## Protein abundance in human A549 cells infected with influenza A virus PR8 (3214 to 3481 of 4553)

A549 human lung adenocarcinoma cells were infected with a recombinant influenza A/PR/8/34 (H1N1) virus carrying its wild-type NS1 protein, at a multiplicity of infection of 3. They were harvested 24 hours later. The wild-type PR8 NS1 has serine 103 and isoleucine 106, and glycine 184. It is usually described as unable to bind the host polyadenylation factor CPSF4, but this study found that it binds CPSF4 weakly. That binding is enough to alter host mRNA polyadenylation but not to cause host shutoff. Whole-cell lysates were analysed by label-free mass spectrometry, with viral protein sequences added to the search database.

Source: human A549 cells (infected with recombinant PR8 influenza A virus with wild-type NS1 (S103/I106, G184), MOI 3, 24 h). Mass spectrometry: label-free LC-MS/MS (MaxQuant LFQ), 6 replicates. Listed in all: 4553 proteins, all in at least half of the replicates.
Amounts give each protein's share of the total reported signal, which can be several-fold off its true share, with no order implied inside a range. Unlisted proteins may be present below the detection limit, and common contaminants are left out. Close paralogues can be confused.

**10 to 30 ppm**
Acetoacetyl-CoA synthetase (AACS); Broad substrate specificity ATP-binding cassette transporter ABCG2 (ABCG2); Actin-binding LIM protein 1 (ABLIM1); Short-chain specific acyl-CoA dehydrogenase, mitochondrial (ACADS); Acyl-coenzyme A thioesterase 2, mitochondrial (ACOT2); Lysosomal acid phosphatase (ACP2); Medium-chain acyl-CoA ligase ACSF2, mitochondrial (ACSF2); Long-chain-fatty-acid--CoA ligase 1 (ACSL1); Disintegrin and metalloproteinase domain-containing protein 9 (ADAM9); Gamma-adducin (ADD3); ADP-ribosylhydrolase ARH3 (ADPRS).
Afadin (AFDN); A-kinase anchor protein 17A (AKAP17A); A-kinase anchor protein 8-like (AKAP8L); Proline-rich AKT1 substrate 1 (AKT1S1); Methylmalonate-semialdehyde/malonate-semialdehyde dehydrogenase [acylating], mitochondrial (ALDH6A1); UDP-N-acetylglucosamine transferase subunit ALG13 (ALG13); Anaphase-promoting complex subunit 4 (ANAPC4); Anaphase-promoting complex subunit 5 (ANAPC5); Angiopoietin-related protein 4 (ANGPTL4); AP-1 complex subunit sigma-1A (AP1S1); AP-3 complex subunit sigma-1 (AP3S1).
MICOS complex subunit MIC27 (APOOL); ADP-ribosylation factor-like protein 6-interacting protein 4 (ARL6IP4); ADP-ribosylation factor-like protein 8A (ARL8A); ADP-ribosylation factor-like protein 8B (ARL8B); Armadillo repeat-containing protein 10 (ARMC10); Armadillo repeat-containing X-linked protein 3 (ARMCX3); Ankyrin repeat and SOCS box protein 9 (ASB9); Activating signal cointegrator 1 complex subunit 2 (ASCC2); Bile acid-CoA:amino acid N-acyltransferase (BAAT); Basal cell adhesion molecule (BCAM); B-cell receptor-associated protein 29 (BCAP29).
Breast cancer anti-estrogen resistance protein 1 (BCAR1); B-cell CLL/lymphoma 9-like protein (BCL9L); Mitochondrial chaperone BCS1 (BCS1L); Vesicle transport protein SEC20 (BNIP1); Bactericidal permeability-increasing protein (BPI); UPF0696 protein C11orf68 (C11orf68); UPF0488 protein C8orf33 (C8orf33); Carbonic anhydrase 2 (CA2); Caspase-6 (CASP6); Coiled-coil and C2 domain-containing protein 1A (CC2D1A); Coiled-coil domain-containing protein 12 (CCDC12).
G2/mitotic-specific cyclin-B1 (CCNB1); Anaphase-promoting complex subunit CDC26 (CDC26); Cyclin-dependent kinase 6 (CDK6); CDKN2A-interacting protein (CDKN2AIP); Cyclic GMP-AMP synthase (CGAS); Small ribosomal subunit protein mS37 (CHCHD1); Chromodomain-helicase-DNA-binding protein 3 (CHD3); Chromatin accessibility complex protein 1 (CHRAC1); Inhibitor of nuclear factor kappa-B kinase subunit alpha (CHUK); Chloride channel CLIC-like protein 1 (CLCC1); Calmin (CLMN).
CCR4-NOT transcription complex subunit 10 (CNOT10); Conserved oligomeric Golgi complex subunit 1 (COG1); Coilin (COIL); COMM domain-containing protein 4 (COMMD4); 2-methoxy-6-polyprenyl-1,4-benzoquinol methylase, mitochondrial (COQ5); Cyclic AMP-responsive element-binding protein 1 (CREB1); Chondroitin sulfate N-acetylgalactosaminyltransferase 1 (CSGALNACT1); RNA polymerase II subunit A C-terminal domain phosphatase (CTDP1); Copper homeostasis protein cutC homolog (CUTC); Pre-mRNA-splicing factor CWC22 homolog (CWC22); Lipoamide acyltransferase component of branched-chain alpha-keto acid dehydrogenase complex, mitochondrial (DBT).
Dynactin subunit 6 (DCTN6); ATP-dependent RNA helicase DDX51 (DDX51); 7-dehydrocholesterol reductase (DHCR7); DnaJ homolog subfamily C member 5 (DNAJC5); Dynamin-binding protein (DNMBP); Probable RNA-binding protein EIF1AD (EIF1AD); Eukaryotic translation initiation factor 4 gamma 3 (EIF4G3); Very long chain fatty acid elongase 5 (ELOVL5); ER membrane protein complex subunit 4 (EMC4); Histone acetyltransferase p300 (EP300); Ephrin type-B receptor 2 (EPHB2).
DNA excision repair protein ERCC-1 (ERCC1); Endoplasmic reticulum-Golgi intermediate compartment protein 2 (ERGIC2); Exocyst complex component 1 (EXOC1); FAS-associated death domain protein (FADD); F-box/LRR-repeat protein 18 (FBXL18); F-BAR domain only protein 2 (FCHO2); Formin-binding protein 1-like (FNBP1L); Focadhesin (FOCAD); Protein FRG1 (FRG1); N-acetylgalactosamine kinase (GALK2); Transcriptional repressor p66-beta (GATAD2B).
Gem-associated protein 6 (GEMIN6); ADP-ribosylation factor-binding protein GGA3 (GGA3); Growth hormone-inducible transmembrane protein (GHITM); Guanine nucleotide-binding protein G(i) subunit alpha-2 (GNAI2); Protein GPR107 (GPR107); Phospholipid hydroperoxide glutathione peroxidase GPX4 (GPX4); Gasdermin-D (GSDMD); Glycogen synthase kinase-3 beta (GSK3B); HAUS augmin-like complex subunit 3 (HAUS3); Hepatoma-derived growth factor-related protein 3 (HDGFL3); HEAT repeat-containing protein 3 (HEATR3).
Adenosine 5'-monophosphoramidase HINT3 (HINT3); High mobility group nucleosome-binding domain-containing protein 3 (HMGN3); Inactive hydroxysteroid dehydrogenase-like protein 1 (HSDL1); Protein-S-isoprenylcysteine O-methyltransferase (ICMT); Inhibitor of nuclear factor kappa-B kinase subunit beta (IKBKB); SOSS complex subunit C (INIP); Integrator complex subunit 14 (INTS14); Iron-responsive element-binding protein 2 (IREB2); Pre-mRNA-splicing factor ISY1 homolog (ISY1); Inositol-3-phosphate synthase 1 (ISYNA1); E3 ubiquitin-protein ligase Itchy homolog (ITCH).
Intersectin-2 (ITSN2); KN motif and ankyrin repeat domain-containing protein 2 (KANK2); Kinesin-like protein KIF15 (KIF15); Kinesin-like protein KIF22 (KIF22); Kinesin-like protein KIF2C (KIF2C); Kinesin-like protein KIF3B (KIF3B); Histone-lysine N-methyltransferase 2A (KMT2A); Trans-3-hydroxy-L-proline dehydratase (L3HYPDH); Ragulator complex protein LAMTOR5 (LAMTOR5); LanC-like protein 2 (LANCL2); Leucine carboxyl methyltransferase 1 (LCMT1).
Lipid droplet-associated hydrolase (LDAH); Galectin-3-binding protein (LGALS3BP); E3 ubiquitin-protein ligase LRSAM1 (LRSAM1); Leucine-rich repeat and WD repeat-containing protein 1 (LRWD1); U6 snRNA-associated Sm-like protein LSm1 (LSM1); Protein LTV1 homolog (LTV1); Cation-dependent mannose-6-phosphate receptor (M6PR); m-AAA protease-interacting protein 1, mitochondrial (MAIP1); Mitogen-activated protein kinase kinase kinase kinase 5 (MAP4K5); Mitogen-activated protein kinase 14 (MAPK14); Mitogen-activated protein kinase 9 (MAPK9).
Target of rapamycin complex 2 subunit MAPKAP1 (MAPKAP1); Mediator of RNA polymerase II transcription subunit 1 (MED1); Methyltransferase-like 26 (METTL26); Microfibrillar-associated protein 1 (MFAP1); Mitofusin-2 (MFN2); MICOS complex subunit MIC13 (MICOS13); Calcium uptake protein 2, mitochondrial (MICU2); Corrinoid adenosyltransferase MMAB (MMAB); M-phase phosphoprotein 6 (MPHOSPH6); rRNA methyltransferase 3, mitochondrial (MRM3); DNA mismatch repair protein Msh3 (MSH3).
Methionine-R-sulfoxide reductase B3 (MSRB3); Myosin light chain kinase, smooth muscle (MYLK); N-alpha-acetyltransferase 30 (NAA30); Nuclear cap-binding protein subunit 2 (NCBP2); Protein arginine methyltransferase NDUFAF7, mitochondrial (NDUFAF7); Nuclear factor NF-kappa-B p105 subunit (NFKB1); Nucleolar protein 8 (NOL8); H/ACA ribonucleoprotein complex subunit 3 (NOP10); Nuclear receptor-binding protein (NRBP1); 5'-nucleotidase domain-containing protein 2 (NT5DC2); Iron-sulfur cluster transfer protein NUBPL (NUBPL).
NudC domain-containing protein 3 (NUDCD3); Nuclear valosin-containing protein-like (NVL); Protein odr-4 homolog (ODR4); Optineurin (OPTN); Origin recognition complex subunit 2 (ORC2); Oxysterol-binding protein-related protein 11 (OSBPL11); Oxysterol-binding protein-related protein 3 (OSBPL3); Prolyl 4-hydroxylase subunit alpha-2 (P4HA2); Protein kinase C and casein kinase substrate in neurons protein 3 (PACSIN3); 4'-phosphopantetheine phosphatase (PANK4); PCNA-associated factor (PCLAF).
Programmed cell death protein 2-like (PDCD2L); Geranylgeranyl transferase type-1 subunit beta (PGGT1B); Pleckstrin homology domain-containing family G member 3 (PLEKHG3); Serine/threonine-protein kinase PLK1 (PLK1); DNA-directed RNA polymerase II subunit RPB7 (POLR2G); Nuclear envelope pore membrane protein POM 121C (POM121C); Ribonuclease P protein subunit p20 (POP7); Inositol hexakisphosphate and diphosphoinositol-pentakisphosphate kinase 2 (PPIP5K2); Protein phosphatase 1A (PPM1A); Phostensin (PPP1R18); Mitochondrial ribonuclease P catalytic subunit (PRORP).
Peroxiredoxin-like 2A (PRXL2A); Prostaglandin F2 receptor negative regulator (PTGFRN); Prostaglandin reductase 2 (PTGR2); Tyrosine-protein phosphatase non-receptor type 2 (PTPN2); Transcriptional regulator protein Pur-beta (PURB); Guanine nucleotide exchange factor MSS4 (RABIF); Rap1 GTPase-activating protein 1 (RAP1GAP); Ras GTPase-activating protein 1 (RASA1); RNA binding protein fox-1 homolog 2 (RBFOX2/RBFOX1); RNA-binding protein 33 (RBM33); RNA-binding protein with multiple splicing (RBPMS).
Receptor expression-enhancing protein 3 (REEP3); RAB11-binding protein RELCH (RELCH); Protein RER1 (RER1); Replication factor C subunit 1 (RFC1); Rapamycin-insensitive companion of mTOR (RICTOR); Serine/threonine-protein kinase RIO1 (RIOK1); Ribonuclease H2 subunit B (RNASEH2B); mRNA cap guanine-N(7) methyltransferase (RNMT); Ribose-5-phosphate isomerase (RPIA); Large ribosomal subunit protein eL42 (RPL36A); Replication termination factor 2 (RTF2).
Retrotransposon Gag-like protein 8C (RTL8C/RTL8B); NAD(P)H oxidoreductase RTN4IP1, mitochondrial (RTN4IP1); RWD domain-containing protein 1 (RWDD1); Protein S100-A3 (S100A3); Protein SAAL1 (SAAL1); Sterile alpha motif domain-containing protein 9 (SAMD9); SAP30-binding protein (SAP30BP); Splicing factor, arginine/serine-rich 19 (SCAF1); Selenocysteine lyase (SCLY); SEC14-like protein 2 (SEC14L2); Septin-6 (SEPTIN6).
SHC-transforming protein 1 (SHC1); SLAIN motif-containing protein 2 (SLAIN2); ADP/ATP translocase 1 (SLC25A4); Mothers against decapentaplegic homolog 2 (SMAD2); Sorting nexin-17 (SNX17); Sorting nexin-4 (SNX4); Spastin (SPAST); Spermatogenesis-associated protein 20 (SPATA20); Cytospin-A (SPECC1L); Spindlin-1 (SPIN1); SRSF protein kinase 2 (SRPK2).
Serine/threonine-protein kinase 3 (STK3); Syntaxin-17 (STX17); Syntaxin-5 (STX5); Syntaxin-7 (STX7); SURP and G-patch domain-containing protein 2 (SUGP2); SUN domain-containing protein 1 (SUN1); Surfeit locus protein 2 (SURF2); Synemin (SYNM); TBC1 domain family member 13 (TBC1D13); Transcriptional enhancer factor TEF-1 (TEAD1); Alpha-globin transcription factor CP2 (TFCP2).
Translation machinery-associated protein 16 (TMA16); Protein TMED8 (TMED8); Transmembrane protein 126A (TMEM126A); Toll-interacting protein (TOLLIP); Torsin-4A (TOR4A); Trafficking protein particle complex subunit 4 (TRAPPC4); E3 ubiquitin-protein ligase TRIM56 (TRIM56); E3 ubiquitin-protein ligase TRIM65 (TRIM65); Translocator protein (TSPO); U5 small nuclear ribonucleoprotein TSSC4 (TSSC4); Gamma-tubulin complex component 3 (TUBGCP3).
Thioredoxin reductase 2, mitochondrial (TXNRD2); UDP-N-acetylhexosamine pyrophosphorylase (UAP1); Ubiquitin-conjugating enzyme E2 E1 (UBE2E1/UBE2E2); Ubiquitin-conjugating enzyme E2 Q1 (UBE2Q1); Ubiquitin conjugation factor E4 B (UBE4B); Protein unc-13 homolog D (UNC13D); Probable U3 small nucleolar RNA-associated protein 11 (UTP11); Protein VAC14 homolog (VAC14); Vesicle-associated membrane protein 7 (VAMP7); Protein virilizer homolog (VIRMA); Vacuolar protein sorting-associated protein 16 homolog (VPS16).
Vacuolar protein sorting-associated protein 26B (VPS26B); Syndetin (VPS50); Vacuolar protein sorting-associated protein 51 homolog (VPS51); Serine/threonine-protein kinase VRK2 (VRK2); Vesicle transport through interaction with t-SNAREs homolog 1B (VTI1B); von Willebrand factor A domain-containing protein 8 (VWA8); DNA repair protein complementing XP-C cells (XPC); Xaa-Pro aminopeptidase 3 (XPNPEP3); Endoribonuclease YbeY (YBEY); Zinc finger C3HC-type protein 1 (ZC3HC1); Palmitoyltransferase ZDHHC5 (ZDHHC5).
E3 ubiquitin-protein ligase ZFP91 (ZFP91); MYND-type zinc finger-containing chromatin reader ZMYND8 (ZMYND8); NFX1-type zinc finger-containing protein 1 (ZNFX1); Zinc finger ZZ-type and EF-hand domain-containing protein 1 (ZZEF1).